B3KMV8 (cDNA FLJ12766 fis, clone NT2RP2001520, highly similar to Calcium-binding mitochondrial carrier protein Aralar1) in Homo sapiens

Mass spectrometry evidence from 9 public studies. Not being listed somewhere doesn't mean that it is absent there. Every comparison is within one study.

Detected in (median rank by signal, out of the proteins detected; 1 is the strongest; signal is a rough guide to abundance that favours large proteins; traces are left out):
  craniopharyngioma	rank 240 of 5300 (1 study)
  T2 cells	rank 1100 of 4700 (1 study)
  T24 cells	rank 1200 of 5700 (1 study)
  blood platelets	rank 1300 of 4100 (1 study)
  coronary artery smooth muscle cells	rank 1600 of 3600 (2 studies, 1500 to 1800)
  gingival fibroblasts (Homo sapiens with Human alphaherpesvirus 1)	rank 2200 of 5200 (1 study)
  AML cells	rank 2600 of 5700 (1 study)

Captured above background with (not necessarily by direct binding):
  streptavidin pull-downs of biotinylated proteins from human HCT116 cells expressing endogenous miniTurbo fusions | TOM20-miniTurbo BioID vs CPT1A-miniTurbo BioID control | 2.3x (n=2)